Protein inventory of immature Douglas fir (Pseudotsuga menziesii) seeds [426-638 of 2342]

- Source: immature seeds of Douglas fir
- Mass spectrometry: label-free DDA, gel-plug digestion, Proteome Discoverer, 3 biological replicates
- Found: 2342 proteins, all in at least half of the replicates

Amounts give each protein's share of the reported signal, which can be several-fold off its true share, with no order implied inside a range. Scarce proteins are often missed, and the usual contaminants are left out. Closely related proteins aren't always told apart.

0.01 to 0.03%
PSME_00000063-RA (Late embryogenesis abundant protein Lea14-A, putative); PSME_00000066-RA (Glucose-6-phosphate isomerase, cytosolic 1); PSME_00000104-RA (glutamate decarboxylase 1); PSME_00000125-RA (monocopper oxidase-like protein SKU5); PSME_00000265-RA (xylose isomerase); PSME_00000380-RA (histone H2B-like); PSME_00000476-RA (ATP-dependent chaperone ClpB); PSME_00000513-RA (protein DJ-1 homolog D-like isoform X2); PSME_00000532-RA (ketol-acid reductoisomerase, chloroplastic); PSME_00000925-RA (L-ascorbate oxidase homolog isoform X1); PSME_00001074-RA (alcohol dehydrogenase 1-like); PSME_00001299-RA (tetraspanin-8); PSME_00001438-RA (proteasome subunit beta type-2-B); PSME_00001455-RA (Glucose-6-phosphate isomerase isoform 1); PSME_00001582-RA (succinyl-CoA ligase); PSME_00001751-RA (UBP1-associated protein 2C-like).
PSME_00001765-RA (guanosine nucleotide diphosphate dissociation inhibitor 2); PSME_00001930-RA (alanine aminotransferase 2); PSME_00002055-RA (pyruvate dehydrogenase E1 component subunit beta-2, mitochondrial); PSME_00002092-RA (heat shock protein 83-like); PSME_00002291-RA (60S ribosomal protein L27a-3); PSME_00002552-RA (universal stress protein A-like protein); PSME_00002559-RA (heat shock protein 83); PSME_00002971-RA (lysine--tRNA ligase-like isoform X1); PSME_00003130-RA (stem-specific protein TSJT1-like); PSME_00003150-RA (60S ribosomal protein L4); PSME_00003471-RA (26S proteasome non-ATPase regulatory subunit 1 homolog A); PSME_00003492-RA (polyadenylate-binding protein 2); PSME_00003831-RA (formin-1 isoform X1); PSME_00003916-RA (26S protease regulatory subunit 8 homolog A); PSME_00004074-RA (omega-hydroxypalmitate O-feruloyl transferase); PSME_00004141-RA (arginine--tRNA ligase, cytoplasmic).
PSME_00004177-RA (V-type proton ATPase catalytic subunit A); PSME_00004179-RA (coiled-coil domain-containing protein 18-like); PSME_00004180-RA (probable 26S proteasome non-ATPase regulatory subunit 3); PSME_00004341-RA (11-beta-hydroxysteroid dehydrogenase 1B); PSME_00005053-RA (17.1 kDa class II heat shock protein); PSME_00005054-RA (17.1 kDa class II heat shock protein); PSME_00005065-RA (protein disulfide isomerase-like 2-3); PSME_00005300-RA (carbamoyl-phosphate synthase large chain, chloroplastic-like); PSME_00005303-RA (heat shock protein 90-1); PSME_00005336-RA (dynamin-2A-like); PSME_00005505-RA (nitrile-specifier protein 5); PSME_00005640-RA (glutathione peroxidase, putative); PSME_00006168-RA (Diphosphomevalonate decarboxylase); PSME_00006195-RA (26S proteasome non-ATPase regulatory subunit 12 homolog A isoform X1); PSME_00006284-RA (E3 ubiquitin-protein ligase UPL1-like); PSME_00006320-RA (glutathione reductase, cytosolic).
PSME_00006384-RA (AMP dependent CoA ligase, putative); PSME_00006584-RA (dihydropyrimidine dehydrogenase); PSME_00006683-RA (caffeic acid 3-O-methyltransferase); PSME_00006766-RA (acyl-coenzyme A thioesterase 9, mitochondrial); PSME_00006788-RA (expansin-A8-like); PSME_00007237-RA (embryonic protein DC-8); PSME_00007486-RA (eukaryotic translation initiation factor 3 subunit I); PSME_00007725-RA (cell division cycle protein 48 homolog); PSME_00007787-RA (malonyl-CoA-acyl carrier protein transacylase, mitochondrial); PSME_00008229-RA (chaperone protein dnaJ 15-like isoform X2); PSME_00008973-RA; PSME_00009560-RA (probable fructokinase-6, chloroplastic); PSME_00010083-RA (tropinone reductase homolog At1g07440-like isoform X1); PSME_00010101-RA (obg-like ATPase 1-like); PSME_00010289-RA (succinate dehydrogenase); PSME_00011002-RA (26S proteasome non-ATPase regulatory subunit 2 homolog A).
PSME_00011076-RA (proteasome subunit alpha type-6); PSME_00011120-RA (peroxisomal fatty acid beta-oxidation multifunctional protein AIM1-like); PSME_00011197-RA (ras GTPase-activating protein-binding protein 1-like); PSME_00011553-RA (26S protease regulatory subunit 7); PSME_00011847-RA (Threonine aldolase 1 isoform 5); PSME_00011989-RA (histone deacetylase HDT2-like); PSME_00011991-RA (actin-like); PSME_00011997-RA (plastidial pyruvate kinase 2); PSME_00012389-RA (phosphomannomutase-like isoform X2); PSME_00012511-RA (NAD-dependent malic enzyme 62 kDa isoform, mitochondrial-like); PSME_00012515-RA (LOW QUALITY PROTEIN: alpha-glucan phosphorylase, H isozyme-like); PSME_00012821-RA (Uncharacterized protein isoform 3); PSME_00013000-RA (40S ribosomal protein S12-like); PSME_00013579-RA (DEAD-box ATP-dependent RNA helicase 56); PSME_00013613-RA (GTP-binding nuclear protein Ran1B isoform X1); PSME_00013827-RA (naringenin,2-oxoglutarate 3-dioxygenase isoform X2).
PSME_00013895-RA (translation factor GUF1 homolog, mitochondrial); PSME_00014493-RA (annexin D1-like); PSME_00014646-RA (KH domain-containing protein At4g18375); PSME_00014875-RA (stress responsive A/B barrel domain protein); PSME_00015538-RA (probable N-acetyl-gamma-glutamyl-phosphate reductase, chloroplastic); PSME_00015545-RA (elongation factor Tu, mitochondrial-like isoform X1); PSME_00015562-RA (nucleoside diphosphate kinase 3-like); PSME_00015940-RA (glutathione S-transferase L3-like); PSME_00016282-RA (FAM10 family protein At4g22670); PSME_00016602-RA (18.1 kDa class I heat shock protein-like); PSME_00016703-RA (ran-binding protein 1 homolog b); PSME_00016744-RA (60S ribosomal protein L32-1); PSME_00016793-RA (T-complex protein 1 subunit alpha); PSME_00016794-RA (T-complex protein 1 subunit alpha); PSME_00016824-RA (putative heterogeneous nuclear ribonucleoprotein A1-like 3); PSME_00016881-RA (40S ribosomal protein S3a-like).
PSME_00017330-RA (pyruvate, phosphate dikinase, chloroplastic); PSME_00017647-RA (cysteine synthase, chloroplastic/chromoplastic-like isoform X1); PSME_00017692-RA (vacuolar-sorting receptor 6); PSME_00018263-RA (importin subunit alpha-1); PSME_00018305-RA (probable nucleoredoxin 1); PSME_00018457-RA (T-complex protein 1 subunit beta-like); PSME_00018767-RA (acetyl-CoA carboxylase beta subunit (chloroplast)); PSME_00019283-RA (phosphoglucomutase, chloroplastic-like isoform X1); PSME_00019345-RA (LOW QUALITY PROTEIN: aconitate hydratase, cytoplasmic); PSME_00019437-RA (pyruvate kinase, cytosolic isozyme-like); PSME_00019619-RA (40S ribosomal protein S24-1); PSME_00019895-RA (malate dehydrogenase, mitochondrial-like); PSME_00020277-RA (ATP synthase subunit O, mitochondrial-like); PSME_00020297-RA (acid phosphatase, putative); PSME_00020471-RA (40S ribosomal protein S6); PSME_00020557-RA (sucrase-related family protein).
PSME_00020743-RA (3-phosphoshikimate 1-carboxyvinyltransferase 2); PSME_00021059-RA (glucose-6-phosphate isomerase 1, chloroplastic); PSME_00021747-RA (Defensin MtDef4.4); PSME_00022285-RA; PSME_00022292-RA (pyruvate decarboxylase 1-like); PSME_00022365-RA (dehydroascorbate reductase family protein); PSME_00022417-RA (protein FLX-like 1); PSME_00022612-RA (dolichyl-diphosphooligosaccharide--protein glycosyltransferase subunit 1A); PSME_00023043-RA (monodehydroascorbate reductase); PSME_00023357-RA (2-hydroxyacyl-CoA lyase); PSME_00023409-RA (argininosuccinate synthase, chloroplastic-like); PSME_00023537-RA (14 kDa zinc-binding protein); PSME_00023602-RA (fructose-1,6-bisphosphatase, cytosolic); PSME_00023616-RA (tubulin gamma-1 chain); PSME_00023779-RA (probable phospholipid hydroperoxide glutathione peroxidase); PSME_00023872-RA (sucrose synthase 2).
PSME_00024151-RA (malate dehydrogenase, glyoxysomal-like isoform X1); PSME_00024193-RA (coatomer subunit alpha-1); PSME_00024224-RA (2-methylene-furan-3-one reductase-like); PSME_00025168-RA (upstream activation factor subunit UAF30-like); PSME_00025180-RA (ATP synthase subunit beta vacuolar, putative); PSME_00025250-RA (lysM and putative peptidoglycan-binding domain-containing protein 2-like isoform X2); PSME_00025431-RA (probable LRR receptor-like serine/threonine-protein kinase At1g56130); PSME_00025702-RA (acetyl-CoA acetyltransferase, cytosolic 1); PSME_00026274-RA (formate dehydrogenase, mitochondrial); PSME_00026856-RA (prostaglandin E synthase 2); PSME_00026942-RA (pyruvate kinase isozyme A, chloroplastic); PSME_00027089-RA (dihydrolipoyllysine-residue succinyltransferase component of 2-oxoglutarate dehydrogenase complex 2, mitochondrial-like); PSME_00027373-RA (subtilisin-like protease SDD1-like); PSME_00027910-RA (aldo-keto reductase, putative); PSME_00028051-RA (outer envelope pore protein 16-2, chloroplastic-like isoform X2); PSME_00029779-RA (vacuolar-sorting receptor 3).
PSME_00030002-RA (phospho-2-dehydro-3-deoxyheptonate aldolase 2, chloroplastic); PSME_00030692-RA (basic leucine zipper and W2 domain-containing protein 2-like); PSME_00030801-RA (glycine-rich RNA-binding protein GRP1A-like); PSME_00030956-RA (cytosolic isocitrate dehydrogenase); PSME_00031628-RA (60S ribosomal protein L6-like); PSME_00031733-RA (cinnamoyl-CoA reductase 1); PSME_00031945-RA (NAD(P)-binding rossmann-fold protein); PSME_00032468-RA (ubiquitin conjugating enzyme 8, E2); PSME_00032528-RA (60S ribosomal protein L36-2-like); PSME_00033191-RA (acetyl-coenzyme A carboxylase carboxyl transferase subunit alpha, chloroplastic); PSME_00033267-RA (probable methionine--tRNA ligase isoform X4); PSME_00034293-RA (plastidial pyruvate kinase 2-like); PSME_00034634-RA (dolichyl-diphosphooligosaccharide--protein glycosyltransferase subunit STT3B); PSME_00034776-RA (protein SRG1-like); PSME_00035279-RA (bifunctional L-3-cyanoalanine synthase/cysteine synthase 2, mitochondrial isoform X1); PSME_00035461-RA (probable ATP synthase 24 kDa subunit, mitochondrial).
PSME_00036403-RA (long chain acyl-CoA synthetase 9, chloroplastic-like); PSME_00036537-RA (probable ribose-5-phosphate isomerase 3, chloroplastic); PSME_00036597-RA (ATP-dependent Clp protease ATP-binding subunit clpA homolog CD4B, chloroplastic); PSME_00036946-RA (KH domain-containing protein At4g18375-like); PSME_00037641-RA (expansin-A4); PSME_00037808-RA (mitochondrial outer membrane protein porin of 34 kDa); PSME_00038031-RA (proliferating cell nuclear antigen); PSME_00038130-RA (mitochondrial carnitine/acylcarnitine carrier-like protein); PSME_00038759-RA (asparagine--tRNA ligase, cytoplasmic 1-like); PSME_00038984-RA (diphosphomevalonate decarboxylase-like); PSME_00039818-RA (stress-related protein-like); PSME_00039819-RA (stress-related protein-like); PSME_00040089-RA (neutral alpha-glucosidase C-like); PSME_00040287-RA (26S proteasome non-ATPase regulatory subunit 1 homolog A-like); PSME_00040315-RA (26S proteasome regulatory subunit 4 homolog B); PSME_00040920-RA (histone H4-like).
PSME_00041121-RA (bifunctional aspartokinase/homoserine dehydrogenase 1, chloroplastic-like); PSME_00042042-RA (plastid lipid-associated protein 3, chloroplastic-like); PSME_00042136-RA (proteasome subunit beta type-4-like); PSME_00042786-RA (protein CLP1 homolog); PSME_00043465-RA (glucose-6-phosphate 1-dehydrogenase, chloroplastic-like isoform X2); PSME_00043969-RA (pectinesterase-like); PSME_00044178-RA (heterogeneous nuclear ribonucleoprotein 1); PSME_00044756-RA (cysteine proteinase inhibitor 12-like); PSME_00044858-RA (CBS domain-containing protein DDB_G0289609-like); PSME_00044960-RA (4-hydroxyphenylpyruvate dioxygenase); PSME_00045024-RA (probable aldo-keto reductase 4); PSME_00045874-RA (secreted protein); PSME_00046146-RA (tryptophan synthase beta chain 1); PSME_00046263-RA (probable E3 ubiquitin-protein ligase ARI2); PSME_00046573-RA (probable pectinesterase 53); PSME_00047236-RA (probable phosphoglucomutase-2 isoform X3).
PSME_00047574-RA (40S ribosomal protein S21-2); PSME_00047616-RA (glutaredoxin); PSME_00047747-RA (serine hydroxymethyltransferase 4); PSME_00047810-RA (40S ribosomal protein S25, putative); PSME_00048212-RA; PSME_00048254-RA (60S ribosomal protein L32-1); PSME_00049291-RA (profilin-1); PSME_00049527-RA (eukaryotic initiation factor 4A-14); PSME_00050055-RA (probable NAD(P)H dehydrogenase (quinone) FQR1-like 1); PSME_00050402-RA (2-methylene-furan-3-one reductase); PSME_00051045-RA (aspartate aminotransferase, chloroplastic isoform X1); PSME_00051101-RA (monothiol glutaredoxin-S17); PSME_00051599-RA (not_annotated); PSME_00051999-RA (naringenin,2-oxoglutarate 3-dioxygenase-like); PSME_00053179-RA (17.6 kDa class I heat shock protein-like); PSME_00053438-RA (threonine synthase, chloroplastic-like).
PSME_00053452-RA (pyruvate kinase, cytosolic isozyme); PSME_00053539-RA (17.6 kDa class I heat shock protein 2-like); PSME_00055141-RA (heat shock 22 kDa protein, mitochondrial isoform X1); PSME_00055339-RA (probable glutathione S-transferase); PSME_00056689-RA (eukaryotic translation initiation factor 3 subunit G).